## IQSEC1 – IQ motif and Sec7 domain ArfGEF 1, Gallus gallus

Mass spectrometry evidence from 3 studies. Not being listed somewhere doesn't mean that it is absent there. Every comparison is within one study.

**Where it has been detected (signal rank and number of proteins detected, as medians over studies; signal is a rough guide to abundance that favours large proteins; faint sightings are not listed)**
• brain — rank 1700 of 6300 (1 study)
• liver — rank 2000 of 5300 (1 study)
• chondrogenic micromass culture — rank 3600 of 5900 (1 study)

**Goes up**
• chondrogenic micromass cultures from chicken embryonic limb bud chondroprogenitor cells; day 6 vs day 1 of chondrogenic culture: 1.7-fold (n=3)